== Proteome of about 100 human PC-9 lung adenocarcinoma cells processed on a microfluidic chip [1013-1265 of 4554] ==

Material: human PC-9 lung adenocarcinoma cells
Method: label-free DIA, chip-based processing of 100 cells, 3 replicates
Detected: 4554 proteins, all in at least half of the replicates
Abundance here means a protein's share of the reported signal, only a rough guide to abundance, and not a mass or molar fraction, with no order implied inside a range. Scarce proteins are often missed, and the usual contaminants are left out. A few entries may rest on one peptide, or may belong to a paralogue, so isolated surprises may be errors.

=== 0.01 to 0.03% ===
symbol	accession	protein_name
ABCD3	P28288	ATP-binding cassette sub-family D member 3
ABHD10	Q9NUJ1	Palmitoyl-protein thioesterase ABHD10, mitochondrial
ACAD9	Q9H845	Complex I assembly factor ACAD9, mitochondrial
ACAT1	P24752	Acetyl-CoA acetyltransferase, mitochondrial
ACIN1	Q9UKV3	Apoptotic chromatin condensation inducer in the nucleus
ACO1	P21399	Cytoplasmic aconitate hydratase
AFG3L2	Q9Y4W6	Mitochondrial inner membrane m-AAA protease component AFG3L2
AGPS	O00116	Alkyldihydroxyacetonephosphate synthase, peroxisomal
AIP	O00170	AH receptor-interacting protein
AK3	Q9UIJ7	GTP:AMP phosphotransferase AK3, mitochondrial
ALDH2	P05091	Aldehyde dehydrogenase, mitochondrial
ALDH9A1	P49189	4-trimethylaminobutyraldehyde dehydrogenase
ALDOC	P09972	Fructose-bisphosphate aldolase C
AP1S3	Q96PC3	AP-1 complex subunit sigma-3
AP2M1	Q96CW1	AP-2 complex subunit mu
ARHGDIA	P52565	Rho GDP-dissociation inhibitor 1
ARHGEF1	Q92888	Rho guanine nucleotide exchange factor 1
ARL8B	Q9NVJ2	ADP-ribosylation factor-like protein 8B
ATL3	Q6DD88	Atlastin-3
ATP5F1E/ATP5F1EP2	P56381	ATP synthase F(1) complex subunit epsilon, mitochondrial
ATP6V1G1	O75348	V-type proton ATPase subunit G 1
BAG3	O95817	BAG family molecular chaperone regulator 3
BAG6	P46379	Large proline-rich protein BAG6
BCAP31	P51572	B-cell receptor-associated protein 31
BCORL1	Q5H9F3	BCL-6 corepressor-like protein 1
BID	P55957	BH3-interacting domain death agonist
BLVRA	P53004	Biliverdin reductase A
BPNT1	O95861	3'(2'),5'-bisphosphate nucleotidase 1
BRIX1	Q8TDN6	Ribosome biogenesis protein BRX1 homolog
BTF3	P20290	Transcription factor BTF3
CAB39	Q9Y376	Calcium-binding protein 39
CACYBP	Q9HB71	Calcyclin-binding protein
CALD1	Q05682	Caldesmon
CARM1	Q86X55	Histone-arginine methyltransferase CARM1
CARS1	P49589	Cysteine--tRNA ligase, cytoplasmic
CD47	Q08722	Leukocyte surface antigen CD47
CD58	P19256	Lymphocyte function-associated antigen 3
CD9	P21926	CD9 antigen
CDC37	Q16543	Hsp90 co-chaperone Cdc37
CDC42	P60953	Cell division control protein 42 homolog
CEBPB	P17676	CCAAT/enhancer-binding protein beta
CHD4	Q14839	Chromodomain-helicase-DNA-binding protein 4
CISD1	Q9NZ45	CDGSH iron-sulfur domain-containing protein 1
CLDN4/CLDN3/CLDN9/…	O14493	Claudin-4
CLPB	Q9H078	Mitochondrial disaggregase
CMAS	Q8NFW8	N-acylneuraminate cytidylyltransferase
CNIH4	Q9P003	Protein cornichon homolog 4
COA3	Q9Y2R0	Cytochrome c oxidase assembly factor 3 homolog, mitochondrial
COASY	Q13057	Bifunctional coenzyme A synthase
COX6C	P09669	Cytochrome c oxidase subunit 6C
CPOX	P36551	Oxygen-dependent coproporphyrinogen-III oxidase, mitochondrial
CPSF7	Q8N684	Cleavage and polyadenylation specificity factor subunit 7
CSTF2	P33240	Cleavage stimulation factor subunit 2
CTNNB1	P35222	Catenin beta-1
CTSZ	Q9UBR2	Cathepsin Z
CUL3	Q13618	Cullin-3
CYFIP1	Q7L576	Cytoplasmic FMR1-interacting protein 1
DAP3	P51398	Small ribosomal subunit protein mS29
DDAH1	O94760	N(G),N(G)-dimethylarginine dimethylaminohydrolase 1
DDX19A/DDX19B	Q9NUU7	ATP-dependent RNA helicase DDX19A
DDX23	Q9BUQ8	Probable ATP-dependent RNA helicase DDX23
DDX27	Q96GQ7	Probable ATP-dependent RNA helicase DDX27
DDX6	P26196	Probable ATP-dependent RNA helicase DDX6
DHCR7	Q9UBM7	7-dehydrocholesterol reductase
DIABLO	Q9NR28	Diablo IAP-binding mitochondrial protein
DNAAF5	Q86Y56	Dynein axonemal assembly factor 5
DNAJA1	P31689	DnaJ homolog subfamily A member 1
DNAJA2	O60884	DnaJ homolog subfamily A member 2
DNAJB11	Q9UBS4	DnaJ homolog subfamily B member 11
DNAJC9	Q8WXX5	DnaJ homolog subfamily C member 9
DNPEP	Q9ULA0	Aspartyl aminopeptidase
DRG1	Q9Y295	Developmentally-regulated GTP-binding protein 1
DTD1	Q8TEA8	D-aminoacyl-tRNA deacylase 1
DUT	P33316	Deoxyuridine 5'-triphosphate nucleotidohydrolase, mitochondrial
DYNC1LI1	Q9Y6G9	Cytoplasmic dynein 1 light intermediate chain 1
ECHS1	P30084	Enoyl-CoA hydratase, mitochondrial
EDF1	O60869	Endothelial differentiation-related factor 1
ELOB	Q15370	Elongin-B
EMC1	Q8N766	ER membrane protein complex subunit 1
EPPK1	P58107	Epiplakin
ESYT1	Q9BSJ8	Extended synaptotagmin-1
ESYT2	A0FGR8	Extended synaptotagmin-2
F11R	Q9Y624	Junctional adhesion molecule A
FAH	P16930	Fumarylacetoacetase
FAM120A	Q9NZB2	Constitutive coactivator of PPAR-gamma-like protein 1
FARSA	Q9Y285	Phenylalanine--tRNA ligase alpha subunit
FKBP10	Q96AY3	Peptidyl-prolyl cis-trans isomerase FKBP10
FKBP9	O95302	Peptidyl-prolyl cis-trans isomerase FKBP9
FUT8	Q9BYC5	Alpha-(1,6)-fucosyltransferase
GAR1	Q9NY12	H/ACA ribonucleoprotein complex subunit 1
GGCT	O75223	Gamma-glutamylcyclotransferase
GLRX	P35754	Glutaredoxin-1
GLUD1	P00367	Glutamate dehydrogenase 1, mitochondrial
GNAS	P63092	Guanine nucleotide-binding protein G(s) subunit alpha isoforms short
GNS	P15586	N-acetylglucosamine-6-sulfatase
GRHPR	Q9UBQ7	Glyoxylate reductase/hydroxypyruvate reductase
GRSF1	Q12849	G-rich sequence factor 1
GSN	P06396	Gelsolin
GSTM3	P21266	Glutathione S-transferase Mu 3
HADH	Q16836	Hydroxyacyl-coenzyme A dehydrogenase, mitochondrial
HCFC1	P51610	Host cell factor 1
HDAC1	Q13547	Histone deacetylase 1
HEATR3	Q7Z4Q2	HEAT repeat-containing protein 3
HSPA14	Q0VDF9	Heat shock 70 kDa protein 14
HTATSF1	O43719	17S U2 SnRNP complex component HTATSF1
IDE	P14735	Insulin-degrading enzyme
IMP3	Q9NV31	U3 small nucleolar ribonucleoprotein protein IMP3
IPO7	O95373	Importin-7
IPO9	Q96P70	Importin-9
ITGA3	P26006	Integrin alpha-3
KARS1	Q15046	Lysine--tRNA ligase
KPNA4	O00629	Importin subunit alpha-3
KPNA6	O60684	Importin subunit alpha-7
KPNB1	Q14974	Importin subunit beta-1
KTN1	Q86UP2	Kinectin
LAD1	O00515	Ladinin-1
LRBA	P50851	Lipopolysaccharide-responsive and beige-like anchor protein
LSM12	Q3MHD2	Protein LSM12
LTA4H	P09960	Leukotriene A-4 hydrolase
LYPLA1	O75608	Acyl-protein thioesterase 1
MAPK3	P27361	Mitogen-activated protein kinase 3
MCM4	P33991	DNA replication licensing factor MCM4
MIF	P14174	Macrophage migration inhibitory factor
MLEC	Q14165	Malectin
MRPL10	Q7Z7H8	Large ribosomal subunit protein uL10m
MRPL21	Q7Z2W9	Large ribosomal subunit protein bL21m
MRPL24	Q96A35	Large ribosomal subunit protein uL24m
MRPS23	Q9Y3D9	Small ribosomal subunit protein mS23
MRPS27	Q92552	Small ribosomal subunit protein mS27
MRPS28	Q9Y2Q9	Small ribosomal subunit protein bS1m
MTA2	O94776	Metastasis-associated protein MTA2
MYG1	Q9HB07	MYG1 exonuclease
MYO1B	O43795	Unconventional myosin-Ib
NAA15	Q9BXJ9	N-alpha-acetyltransferase 15, NatA auxiliary subunit
NAP1L4	Q99733	Nucleosome assembly protein 1-like 4
NCBP2	P52298	Nuclear cap-binding protein subunit 2
NCKAP1	Q9Y2A7	Nck-associated protein 1
NCOR2	Q9Y618	Nuclear receptor corepressor 2
NDUFA4	O00483	Cytochrome c oxidase subunit NDUFA4
NDUFA5	Q16718	NADH dehydrogenase [ubiquinone] 1 alpha subcomplex subunit 5
NDUFS1	P28331	NADH-ubiquinone oxidoreductase 75 kDa subunit, mitochondrial
NDUFS3	O75489	NADH dehydrogenase [ubiquinone] iron-sulfur protein 3, mitochondrial
NDUFS8	O00217	NADH dehydrogenase [ubiquinone] iron-sulfur protein 8, mitochondrial
NDUFV2	P19404	NADH dehydrogenase [ubiquinone] flavoprotein 2, mitochondrial
NOMO3/NOMO1/NOMO2	P69849	BOS complex subunit NOMO3
NONO	Q15233	Non-POU domain-containing octamer-binding protein
NOP58	Q9Y2X3	Nucleolar protein 58
NSDHL	Q15738	Sterol-4-alpha-carboxylate 3-dehydrogenase, decarboxylating
NUDCD1	Q96RS6	NudC domain-containing protein 1
NUDCD3	Q8IVD9	NudC domain-containing protein 3
NUP155	O75694	Nuclear pore complex protein Nup155
NUP205	Q92621	Nuclear pore complex protein Nup205
OCIAD1	Q9NX40	OCIA domain-containing protein 1
OPA1	O60313	Dynamin-like GTPase OPA1, mitochondrial
PCYT1A	P49585	Choline-phosphate cytidylyltransferase A
PDLIM4	P50479	PDZ and LIM domain protein 4
PDS5A	Q29RF7	Sister chromatid cohesion protein PDS5 homolog A
PFAS	O15067	Phosphoribosylformylglycinamidine synthase
PGM2	Q96G03	Phosphopentomutase
PITRM1	Q5JRX3	Presequence protease, mitochondrial
PKP3	Q9Y446	Plakophilin-3
PLOD2	O00469	Procollagen-lysine,2-oxoglutarate 5-dioxygenase 2
PML	P29590	Protein PML
PMM2	O15305	Phosphomannomutase 2
PNP	P00491	Purine nucleoside phosphorylase
POLR2H	P52434	DNA-directed RNA polymerases I, II, and III subunit RPABC3
POLR2L	P62875	DNA-directed RNA polymerases I, II, and III subunit RPABC5
PPAT	Q06203	Amidophosphoribosyltransferase
PPIH	O43447	Peptidyl-prolyl cis-trans isomerase H
PPM1G	O15355	Protein phosphatase 1G
PPP1R14B	Q96C90	Protein phosphatase 1 regulatory subunit 14B
PREP	P48147	Prolyl endopeptidase
PRPF40A	O75400	Pre-mRNA-processing factor 40 homolog A
PRPF6	O94906	Pre-mRNA-processing factor 6
PSMA2	P25787	Proteasome subunit alpha type-2
PUF60	Q9UHX1	Poly(U)-binding-splicing factor PUF60
PYGL	P06737	Glycogen phosphorylase, liver form
QPRT	Q15274	Nicotinate-nucleotide pyrophosphorylase [carboxylating]
RAB2A	P61019	Ras-related protein Rab-2A
RAB3GAP2	Q9H2M9	Rab3 GTPase-activating protein non-catalytic subunit
RAB6A	P20340	Ras-related protein Rab-6A
RANBP2	P49792	E3 SUMO-protein ligase RanBP2
RAP2B	P61225	Ras-related protein Rap-2b
RBBP7	Q16576	Histone-binding protein RBBP7
RDH11	Q8TC12	Retinol dehydrogenase 11
RELA	Q04206	Transcription factor p65
RFC2	P35250	Replication factor C subunit 2
RFC5	P40937	Replication factor C subunit 5
RNMT	O43148	mRNA cap guanine-N(7) methyltransferase
RPS15	P62841	Small ribosomal subunit protein uS19
RPS6KA1	Q15418	Ribosomal protein S6 kinase alpha-1
RTRAF	Q9Y224	RNA transcription, translation and transport factor protein
SCP2	P22307	Sterol carrier protein 2
SEC13	P55735	Protein SEC13 homolog
SEC24C	P53992	Protein transport protein Sec24C
SEC31A	O94979	Protein transport protein Sec31A
SH3BGRL	O75368	Adapter SH3BGRL
SH3BGRL3	Q9H299	SH3 domain-binding glutamic acid-rich-like protein 3
SH3GL1	Q99961	Endophilin-A2
SH3KBP1	Q96B97	SH3 domain-containing kinase-binding protein 1
SHMT1	P34896	Serine hydroxymethyltransferase, cytosolic
SLC25A3	Q00325	Solute carrier family 25 member 3
SMAD9/SMAD3/SMAD2	O15198	Mothers against decapentaplegic homolog 9
SPCS3	P61009	Signal peptidase complex subunit 3
SRRT	Q9BXP5	Serrate RNA effector molecule homolog
SRXN1	Q9BYN0	Sulfiredoxin-1
SSB	P05455	Lupus La protein
SSBP1	Q04837	Single-stranded DNA-binding protein, mitochondrial
STK26	Q9P289	Serine/threonine-protein kinase 26
STOML2	Q9UJZ1	Stomatin-like protein 2, mitochondrial
SUCLG2	Q96I99	Succinate--CoA ligase [GDP-forming] subunit beta, mitochondrial
SUGT1	Q9Y2Z0	Protein SGT1 homolog
TBL1XR1	Q9BZK7	F-box-like/WD repeat-containing protein TBL1XR1
TBRG4	Q969Z0	FAST kinase domain-containing protein 4
TCERG1	O14776	Transcription elongation regulator 1
TECR	Q9NZ01	Very-long-chain enoyl-CoA reductase
TFAM	Q00059	Transcription factor A, mitochondrial
TIMM50	Q3ZCQ8	Mitochondrial import inner membrane translocase subunit TIM50
TJP1	Q07157	Tight junction protein 1
TJP2	Q9UDY2	Tight junction protein 2
TM9SF2	Q99805	Transmembrane 9 superfamily member 2
TMEM205	Q6UW68	Transmembrane protein 205
TMEM97	Q5BJF2	Sigma intracellular receptor 2
TOMM22	Q9NS69	Mitochondrial import receptor subunit TOM22 homolog
TOMM70	O94826	Mitochondrial import receptor subunit TOM70
TPD52	P55327	Tumor protein D52
TRA2B	P62995	Transformer-2 protein homolog beta
TRIM4	Q9C037	E3 ubiquitin-protein ligase TRIM4
TRIP11	Q15643	Thyroid receptor-interacting protein 11
TRMT10C	Q7L0Y3	tRNA methyltransferase 10 homolog C
TTC1	Q99614	Tetratricopeptide repeat protein 1
TXNL1	O43396	Thioredoxin-like protein 1
U2SURP	O15042	U2 snRNP-associated SURP motif-containing protein
UBA3	Q8TBC4	NEDD8-activating enzyme E1 catalytic subunit
UBAP2L	Q14157	Ubiquitin-associated protein 2-like
UBE2S	Q16763	Ubiquitin-conjugating enzyme E2 S
UBR4	Q5T4S7	E3 ubiquitin-protein ligase UBR4
UBXN1	Q04323	UBX domain-containing protein 1
UCHL5	Q9Y5K5	Ubiquitin carboxyl-terminal hydrolase isozyme L5
UFD1	Q92890	Ubiquitin recognition factor in ER-associated degradation protein 1
UFL1	O94874	E3 UFM1-protein ligase 1
UGGT1	Q9NYU2	UDP-glucose:glycoprotein glucosyltransferase 1
UQCR10	Q9UDW1	Cytochrome b-c1 complex subunit 9
USO1	O60763	General vesicular transport factor p115
VAPB	O95292	Vesicle-associated membrane protein-associated protein B/C
VPS4A	Q9UN37	Vacuolar protein sorting-associated protein 4A
WBP11	Q9Y2W2	WW domain-binding protein 11
XPO1	O14980	Exportin-1
YARS2	Q9Y2Z4	Tyrosine--tRNA ligase, mitochondrial
YIF1B	Q5BJH7	Protein YIF1B
YLPM1	P49750	YLP motif-containing protein 1
ZC3HAV1	Q7Z2W4	Zinc finger CCCH-type antiviral protein 1
ZMPSTE24	O75844	CAAX prenyl protease 1 homolog